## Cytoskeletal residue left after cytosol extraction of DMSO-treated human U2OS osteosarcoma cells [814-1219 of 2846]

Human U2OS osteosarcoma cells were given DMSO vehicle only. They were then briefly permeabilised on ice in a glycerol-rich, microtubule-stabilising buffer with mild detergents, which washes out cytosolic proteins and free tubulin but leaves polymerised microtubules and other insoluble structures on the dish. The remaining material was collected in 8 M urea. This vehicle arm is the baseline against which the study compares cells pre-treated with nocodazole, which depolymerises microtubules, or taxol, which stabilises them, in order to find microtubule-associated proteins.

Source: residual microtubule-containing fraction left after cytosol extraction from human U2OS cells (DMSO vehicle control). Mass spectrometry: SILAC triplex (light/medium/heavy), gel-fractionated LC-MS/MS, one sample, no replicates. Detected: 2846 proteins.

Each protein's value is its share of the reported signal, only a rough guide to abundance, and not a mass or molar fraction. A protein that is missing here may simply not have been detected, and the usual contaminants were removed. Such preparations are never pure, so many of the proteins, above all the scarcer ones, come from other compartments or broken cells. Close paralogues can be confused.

| Symbol | Share (ppm) | Usual location |
| --- | --- | --- |
| MT-CO2 | 90 | mitochondrion |
| EIF3J | 90 | cytoplasm |
| RUVBL2 | 90 | nucleus and nucleoplasm |
| MYO1B | 90 |  |
| PDZD11 | 89 | secreted and cytoplasm |
| PSPC1 | 89 | nucleus and nucleolus |
| ARPC1B | 88 | cytoplasm and cytoskeleton |
| CIRBP | 88 | nucleus and nucleoplasm |
| VIRMA | 87 | nucleus and nucleoplasm |
| TAF4 | 87 | nucleus |
| ARL8B/ARL8A | 87 | late endosome membrane and lysosome |
| FABP5 | 87 | cytoplasm and nucleus |
| SLC3A2 | 87 | apical cell membrane and cell membrane |
| QARS1 | 87 | cytoplasm and cytosol |
| MRPS22 | 87 | mitochondrion |
| LEPR | 86 | cell membrane and basolateral cell membrane |
| PURB | 86 | nucleus |
| LRP1 | 86 | cell membrane and membrane |
| CSNK2A2 | 86 | nucleus and cytoplasm |
| ARPC3 | 85 | cytoplasm and cytoskeleton |
| ACTN2 | 85 | cytoplasm and myofibril |
| NUP85 | 85 | nucleus and nuclear pore complex |
| SF3B5 | 85 | nucleus |
| NUP153 | 85 | nucleus and nuclear pore complex |
| HACD3 | 85 | endoplasmic reticulum |
| POLR2B | 84 | nucleus |
| SUPT6H | 84 | nucleus |
| ITGB1 | 84 | cell membrane and cell projection |
| RSL24D1 | 84 | nucleus and nucleolus |
| DRG1 | 84 | nucleus and cytoplasm |
| AP1M1 | 84 | Golgi and cytoplasmic vesicle |
| PDS5A | 84 | nucleus |
| OCIAD1 | 84 | endosome |
| HDAC2 | 83 | nucleus and cytoplasm |
| ENO2 | 83 | cytoplasm and cell membrane |
| CAPNS1 | 82 | cytoplasm and cell membrane |
| PSMB4 | 82 | cytoplasm and nucleus |
| AATF | 82 | nucleus and nucleolus |
| DAD1 | 82 | endoplasmic reticulum |
| UQCRC1 | 82 | mitochondrion |
| RPF2 | 81 | nucleus and nucleolus |
| EIF4G2 | 81 |  |
| WBP11 | 80 | nucleus and cytoplasm |
| ATP6V1D | 80 | membrane and cytoplasmic vesicle |
| MBD3 | 80 | nucleus and chromosome |
| RANBP1 | 80 |  |
| FCF1 | 80 | nucleus and nucleolus |
| MAGEA4 | 79 |  |
| TEX10 | 79 | nucleus and nucleoplasm |
| DLG1 | 79 | cell membrane and basolateral cell membrane |
| AK2 | 78 | mitochondrion |
| CPSF2 | 78 | nucleus |
| POLR2A | 78 | nucleus and cytoplasm |
| NDUFA9 | 78 | mitochondrion |
| TMEM43 | 77 | endoplasmic reticulum and nucleus |
| OGDH | 77 | mitochondrion and nucleus |
| RPP40 | 77 | nucleus and nucleolus |
| MRPL40 | 77 | mitochondrion |
| EXOSC4 | 77 | cytoplasm and nucleus |
| RAB7A | 77 | cytoplasmic vesicle and phagosome membrane |
| ITGAV | 77 | cell membrane and cell junction |
| EMC1 | 76 | endoplasmic reticulum |
| CDK7 | 76 | nucleus and cytoplasm |
| MIS18A | 76 | nucleus and chromosome |
| DHX37 | 76 | nucleus and nucleolus |
| POLR2D | 76 | nucleus |
| FNBP4 | 76 |  |
| TBL3 | 75 | nucleus and nucleolus |
| SART3 | 75 | nucleus and nucleoplasm |
| SAR1A | 75 | endoplasmic reticulum and Golgi |
| RAB2A | 74 | endoplasmic reticulum and melanosome |
| PRDX2 | 74 | cytoplasm |
| RAI14 | 74 | cytoplasm and cytoskeleton |
| RFC4 | 74 | nucleus |
| ARPC2 | 73 | cytoplasm and cytoskeleton |
| SSR1 | 73 | endoplasmic reticulum |
| PPIE | 73 | nucleus |
| BCAP31 | 72 | endoplasmic reticulum |
| SLC1A5 | 72 | cell membrane and melanosome |
| HNRNPUL1 | 72 | nucleus |
| CDK11B/CDK11A | 72 | cytoplasm and nucleus |
| CGN | 72 | cell junction and tight junction |
| PUM1 | 72 | cytoplasm and p-body |
| TMCO1 | 71 | endoplasmic reticulum and Golgi |
| EIF4H | 71 | cytoplasm and perinuclear region |
| HSPH1 | 71 | cytoplasm |
| ATXN2L | 71 | membrane and cytoplasm |
| TTN | 71 | cytoplasm and nucleus |
| KARS1 | 71 | cytoplasm and cytosol |
| RAP1B/RAP1BL | 70 | cell membrane and cytoplasm |
| DDX21 | 70 | nucleus and nucleolus |
| MRPL17 | 70 | mitochondrion |
| NUP62 | 70 | nucleus and nuclear pore complex |
| TPM1 | 70 | cytoplasm and cytoskeleton |
| AP1G1 | 70 | Golgi and cytoplasmic vesicle |
| NUP88 | 70 | nucleus and nuclear pore complex |
| CTTNBP2NL | 70 | cell projection and lamellipodium |
| TNC | 70 | secreted and extracellular space |
| DAB2 | 70 | cytoplasm and cytoplasmic vesicle |
| KHDRBS3 | 69 | nucleus |
| API5 | 69 | nucleus and cytoplasm |
| PDLIM2 | 69 | cytoplasm and nucleus |
| DNAJC8 | 69 | nucleus |
| SURF4 | 69 | endoplasmic reticulum and Golgi |
| TNPO1 | 68 | cytoplasm and nucleus |
| NDEL1 | 68 | cytoplasm and cytoskeleton |
| SMC3 | 68 | nucleus and chromosome |
| BANF1 | 68 | nucleus and chromosome |
| MYL9 | 68 | cytoplasm and cytoskeleton |
| CYB5R3 | 68 | endoplasmic reticulum and mitochondrion |
| PURA | 68 | nucleus |
| ATP5PB | 68 | mitochondrion |
| RBFOX2/RBFOX1/RBFOX3 | 68 | nucleus and cytoplasm |
| ZC3H15 | 67 | cytoplasm and nucleus |
| EFHD2 | 67 | membrane raft |
| SEPTIN5 | 67 | cytoplasm and cytoskeleton |
| ANP32B | 67 | nucleus and cytoplasm |
| TOMM40 | 67 | mitochondrion |
| PPP1CC | 67 | cytoplasm and nucleus |
| RBM19 | 67 | nucleus and nucleolus |
| SEC22B | 67 | endoplasmic reticulum and Golgi |
| TXLNA | 67 |  |
| ABT1 | 67 | nucleus and nucleolus |
| AKAP9 | 66 | Golgi and cytoplasm |
| EXOSC9 | 66 | cytoplasm and nucleus |
| MTHFD2 | 66 | mitochondrion |
| RTCB | 65 | nucleus and cytoplasm |
| YEATS4 | 65 | nucleus |
| SNW1 | 65 | nucleus |
| ANP32A | 65 | nucleus and cytoplasm |
| CDH2 | 65 | cell membrane and sarcolemma |
| DDX6 | 65 | cytoplasm and p-body |
| EMC2 | 65 | endoplasmic reticulum |
| CLUH | 65 | cytoplasm and cytoplasmic granule |
| POP7 | 65 | nucleus and nucleolus |
| CCN1 | 64 | secreted |
| SUGP2 | 64 | nucleus |
| CEP164 | 64 | cytoplasm and cytoskeleton |
| URB2 | 64 | nucleus and nucleolus |
| GNL2 | 64 | nucleus and nucleolus |
| HIP1R | 64 | cytoplasm and perinuclear region |
| VBP1 | 64 | cytoplasm and nucleus |
| SPAG5 | 64 | cytoplasm and cytoskeleton |
| EXOSC8 | 64 | cytoplasm and nucleus |
| LEO1 | 63 | nucleus |
| ARF6 | 63 | cytoplasm and cytosol |
| COX5A | 63 | mitochondrion |
| MRPL47 | 63 | mitochondrion |
| WDR74 | 63 | nucleus and nucleolus |
| CSPG4 | 63 | cell membrane and apical cell membrane |
| PSMB6 | 63 | cytoplasm and nucleus |
| PSMC4 | 63 | cytoplasm and nucleus |
| LSM6 | 63 | cytoplasm and nucleus |
| NOL7 | 63 | nucleus and nucleolus |
| WDR5 | 63 | nucleus |
| NDUFB10 | 63 | mitochondrion |
| UTRN | 63 | postsynaptic cell membrane and cytoplasm |
| DDX24 | 63 | cytoplasm and nucleus |
| MTX2 | 63 | mitochondrion |
| GOT2 | 62 | mitochondrion and cell membrane |
| VDAC3 | 62 | mitochondrion and membrane |
| PCMT1 | 62 | cytoplasm and cytosol |
| MLEC | 62 | endoplasmic reticulum |
| SRSF11 | 62 | nucleus |
| COX6B1 | 62 | mitochondrion |
| RCL1 | 62 | nucleus and nucleolus |
| HMGB1 | 62 | nucleus and chromosome |
| BAG6 | 62 | cytoplasm and cytosol |
| DLST | 61 | mitochondrion and nucleus |
| SOD1 | 61 | cytoplasm and nucleus |
| MRPL49 | 61 | mitochondrion |
| MRPS18B | 61 | mitochondrion |
| COX4I1 | 61 | mitochondrion |
| GTF3C2 | 61 | nucleus |
| DNAJA2 | 61 | membrane |
| PPIL1 | 61 | nucleus |
| SMU1 | 61 | cytoplasm and nucleus |
| OSTC | 61 | endoplasmic reticulum and membrane |
| PML | 61 | nucleus and nucleoplasm |
| WDR18 | 61 | nucleus and nucleolus |
| FBLL1 | 61 | nucleus and nucleolus |
| SPATS2L | 61 | cytoplasm and nucleus |
| SERPINH1 | 61 | endoplasmic reticulum |
| COL1A1 | 61 | secreted and extracellular space |
| GEMIN2 | 60 | nucleus and gem |
| PGRMC1 | 60 | microsome membrane and smooth endoplasmic reticulum membrane |
| NDUFA12 | 60 | mitochondrion |
| FUBP1 | 60 | nucleus |
| OGT | 60 | nucleus and cytoplasm |
| RBBP5 | 60 | nucleus |
| KPNA4 | 60 | cytoplasm and nucleus |
| POLR1G | 60 | nucleus and nucleolus |
| HADHB | 60 | mitochondrion and endoplasmic reticulum |
| NUP54 | 60 | nucleus and nuclear pore complex |
| THOC7 | 60 | cytoplasm and nucleus |
| RPP25L | 59 | nucleus |
| NOP53 | 59 | nucleus and nucleolus |
| SWAP70 | 59 | cytoplasm and cell membrane |
| DNAJA3 | 59 | mitochondrion and cytoplasm |
| CCDC47 | 58 | endoplasmic reticulum and rough endoplasmic reticulum membrane |
| VAPB | 58 | endoplasmic reticulum |
| SEH1L | 58 | chromosome and centromere |
| ACTL6A | 58 | nucleus |
| PRRC2A | 58 | cytoplasm and nucleus |
| SAP30 | 58 | nucleus |
| ANLN | 58 | nucleus and cytoplasm |
| MRPS25 | 57 | mitochondrion |
| BLVRB | 57 | cytoplasm |
| MRPS6 | 57 | mitochondrion |
| SYNE1 | 57 | nucleus and cytoplasm |
| BUD31 | 57 | nucleus |
| CSE1L | 57 | cytoplasm and nucleus |
| RBM26 | 57 |  |
| LMO7 | 57 |  |
| QSOX1 | 57 | Golgi and secreted |
| PSMB7 | 57 | cytoplasm and nucleus |
| HSPA4 | 57 | cytoplasm |
| LAS1L | 56 | nucleus and nucleolus |
| MARS1 | 56 | cytoplasm and cytosol |
| CDCA8 | 56 | nucleus and nucleolus |
| RBMS2 | 56 | nucleus |
| HGS | 56 | cytoplasm and early endosome membrane |
| RCC1 | 56 | nucleus and chromosome |
| SIN3A | 55 | nucleus and nucleolus |
| NUP37 | 55 | chromosome and centromere |
| POLR1A | 55 | nucleus and nucleolus |
| LAMTOR3 | 55 | late endosome membrane |
| PPIG | 55 | nucleus |
| LAMB1 | 55 | secreted and extracellular space |
| FLII | 55 | nucleus and cytoplasm |
| PPP1R10 | 55 | nucleus and chromosome |
| EXOSC5 | 55 | nucleus and nucleolus |
| PRPF31 | 55 | nucleus and cajal body |
| DAP3 | 54 | mitochondrion |
| DAXX | 54 | cytoplasm and nucleus |
| SDCBP | 54 | cell junction and focal adhesion |
| UTP23 | 54 | nucleus and nucleolus |
| MRPL13 | 54 | mitochondrion |
| SRPK1 | 54 | cytoplasm and nucleus |
| ATP6V1A | 54 | cytoplasm and cytosol |
| KDM1A | 54 | nucleus and chromosome |
| NCBP2 | 54 | nucleus and cytoplasm |
| PSMC3 | 54 | cytoplasm and nucleus |
| IK | 54 | nucleus and nucleoplasm |
| SLC25A1 | 53 | mitochondrion |
| GANAB | 53 | endoplasmic reticulum and Golgi |
| HIP1 | 53 | cytoplasm and nucleus |
| CNOT7 | 53 | nucleus and cytoplasm |
| LUC7L3 | 53 | nucleus |
| SRP72 | 53 | cytoplasm and endoplasmic reticulum |
| MRPS2 | 53 | mitochondrion |
| USO1 | 52 | cytoplasm and cytosol |
| UQCRB | 52 | mitochondrion |
| NDFIP1 | 52 | endosome membrane and Golgi |
| METAP1 | 52 | cytoplasm |
| EML4 | 52 | cytoplasm and cytoskeleton |
| MRPL21 | 52 | mitochondrion |
| COPG1 | 52 | cytoplasm and Golgi |
| IQGAP1 | 51 | cell membrane and nucleus |
| SEPTIN10 | 51 | cytoplasm and cytoskeleton |
| STRAP | 51 | cytoplasm and nucleus |
| MYL3/MYL1 | 51 |  |
| PSMD3 | 51 |  |
| MLF2 | 51 | cytoplasm and nucleus |
| CFAP20 | 51 | nucleus and cytoplasm |
| THY1 | 51 | cell membrane |
| TNS1 | 50 | cell surface and cell junction |
| CDK1 | 50 | nucleus and cytoplasm |
| MAGEC1 | 50 | cytoplasm |
| SUMO1/SUMO1P1 | 50 | nucleus and cytoplasm |
| PRDX5 | 50 | mitochondrion and cytoplasm |
| UQCRC2 | 50 | mitochondrion |
| PSMD6 | 50 |  |
| SLC7A5 | 50 | apical cell membrane and cell membrane |
| MRPS17 | 50 | mitochondrion |
| RBM22 | 49 | nucleus and cytoplasm |
| LSM12 | 49 | cytoplasm |
| CRACD | 49 | cytoplasm and cytosol |
| AFTPH | 49 | cytoplasm and perinuclear region |
| SAP130 | 49 | nucleus |
| AKAP8 | 49 | nucleus and nucleolus |
| EMD | 49 | nucleus |
| SNRNP27 | 49 | nucleus |
| CLEC3B | 49 | secreted |
| MRPS27 | 49 | cytoplasm and mitochondrion |
| GOLGA3 | 49 | cytoplasm and Golgi |
| MRPL15 | 49 | mitochondrion |
| GNAS | 49 | cell membrane |
| ATP1A1 | 48 | cell membrane and basolateral cell membrane |
| GLUD1/GLUD2 | 48 | mitochondrion and endoplasmic reticulum |
| SLC4A1AP | 48 | nucleus and cytoplasm |
| ATP5MF | 48 | mitochondrion |
| MRPL4 | 48 | mitochondrion |
| NDUFS1 | 48 | mitochondrion |
| MAD2L2 | 48 | nucleus and cytoplasm |
| PDLIM1 | 47 | cytoplasm and cytoskeleton |
| GPATCH4 | 47 |  |
| FUS | 47 | nucleus |
| PRP4K | 47 | nucleus and chromosome |
| SEC61B | 47 | endoplasmic reticulum |
| RBX1 | 47 | cytoplasm and nucleus |
| ERLIN1 | 47 | endoplasmic reticulum |
| DPYSL3 | 46 | cytoplasm and cell projection |
| LGALSL | 46 |  |
| RPRD1B | 46 | nucleus |
| NOC3L | 46 | nucleus and nucleolus |
| LIMCH1 | 46 | cytoplasm and cytoskeleton |
| QRICH1 | 46 | nucleus and cytoplasm |
| ABCF1 | 46 | cytoplasm and nucleus |
| NUTF2 | 46 | cytoplasm and cytosol |
| SSB | 45 | nucleus |
| RPS19BP1 | 45 | nucleus and nucleolus |
| PSMD13 | 45 |  |
| NDUFS3 | 45 | mitochondrion |
| CANX | 45 | endoplasmic reticulum and mitochondrion |
| AP2S1 | 45 | cell membrane and membrane |
| DDX3X/DDX3Y | 45 | cell membrane and nucleus |
| HAPLN1 | 45 | secreted and extracellular space |
| SON | 45 | nucleus |
| MRPL50 | 44 | mitochondrion |
| NOC4L | 44 | nucleus and nucleolus |
| MRPL23 | 44 | mitochondrion |
| NAA10 | 44 | cytoplasm and nucleus |
| XRCC1 | 44 | nucleus and chromosome |
| NOL10 | 44 | nucleus and nucleolus |
| SPTBN2 | 44 | cytoplasm and cytoskeleton |
| WDR75 | 44 | nucleus and nucleolus |
| TSPYL5 | 44 |  |
| PATJ | 44 | cell junction and tight junction |
| EWSR1 | 44 | nucleus and cytoplasm |
| UTP6 | 44 | nucleus and nucleolus |
| UBE2L3/UBE2L5 | 44 | nucleus and cytoplasm |
| BOD1L1 | 44 | chromosome |
| MED23 | 44 | nucleus |
| ATP6V0D1 | 44 | membrane and lysosome |
| NAPA | 43 | cell membrane |
| CSTF3 | 43 | nucleus |
| SOD2 | 43 | mitochondrion |
| RBM27 | 43 | cytoplasm and nucleus |
| CYCS | 43 | mitochondrion |
| SSR3 | 43 | endoplasmic reticulum |
| RNF2 | 43 | nucleus and cytoplasm |
| PUM3 | 42 | nucleus and nucleolus |
| TCF20 | 42 | nucleus |
| PPFIBP1 | 42 | cytoplasm and cell cortex |
| URB1 | 42 | nucleus and nucleolus |
| ATP6V1C1 | 42 | cytoplasmic vesicle and secretory vesicle |
| H2AC6/H2AC25/H2AC4 | 42 | nucleus and chromosome |
| FASTKD2 | 42 | mitochondrion |
| EMC7 | 42 | endoplasmic reticulum |
| TMEM97 | 42 | rough endoplasmic reticulum membrane and nucleus |
| PPP4C | 42 | cytoplasm and nucleus |
| MFAP1 | 42 | nucleus |
| LAMC1 | 42 | secreted and extracellular space |
| DDX42 | 42 | cytoplasm and nucleus |
| RBM15 | 42 | nucleus and nucleoplasm |
| FLOT1 | 42 | cell membrane and endosome |
| RARS1 | 41 | cytoplasm and cytosol |
| PDLIM3 | 41 | cytoplasm and myofibril |
| PHF14 | 41 | nucleus and chromosome |
| PSAP | 41 | lysosome and secreted |
| CTBP2 | 41 | nucleus and synapse |
| HDGFL2 | 41 | nucleus and cytoplasm |
| PPP1R8 | 41 | nucleus and cytoplasm |
| GPC6 | 41 | cell membrane and secreted |
| MBOAT7 | 41 | endoplasmic reticulum |
| MRPL11 | 41 | mitochondrion |
| DSTN | 41 |  |
| YTHDC1 | 41 | nucleus |
| MSI2 | 41 | cytoplasm |
| INO80D | 41 | nucleus |
| PSMC5 | 41 | cytoplasm and nucleus |
| SPIN1 | 40 | nucleus and nucleolus |
| STAG1 | 40 | nucleus and chromosome |
| CHD1 | 40 | nucleus and cytoplasm |
| SFXN3 | 40 | mitochondrion |
| DDX1 | 40 | nucleus and cytoplasm |
| UFD1 | 40 | nucleus and cytoplasm |
| FHL3 | 40 | nucleus and cytoplasm |
| WAPL | 40 | nucleus and chromosome |
| SPCS3 | 40 | endoplasmic reticulum |
| CAPN15 | 40 |  |
| CADM1 | 39 | cell membrane and synapse |
| GTF3C3 | 39 | nucleus |
| MRPL1 | 39 | mitochondrion |
| JUN | 39 | nucleus |
| CAD | 39 | cytoplasm and nucleus |
| GTPBP4 | 39 | nucleus and nucleolus |
| ATP5ME | 39 | mitochondrion |
| CASK | 39 | nucleus and cytoplasm |
| FKBP4 | 39 | cytoplasm and cytosol |
| TGFB2 | 39 | secreted and extracellular space |
| DNM1L | 38 | cytoplasm and cytosol |
| STAU2 | 38 | cytoplasm and nucleus |
| ATP6V1G1 | 38 | apical cell membrane |
| RSRC2 | 38 |  |
| AIFM1 | 38 | mitochondrion and cytoplasm |
| HINT1 | 38 | cytoplasm and nucleus |
| MGST3 | 38 | mitochondrion |
| FIP1L1 | 38 | nucleus |
| SUGT1 | 38 | cytoplasm and nucleus |
| AFDN | 38 | cell junction and adherens junction |
| RFC3 | 37 | nucleus |
| CLIP2 | 37 | cytoplasm and cytoskeleton |
| ELOC | 37 | nucleus |
| MRPS31 | 37 | mitochondrion |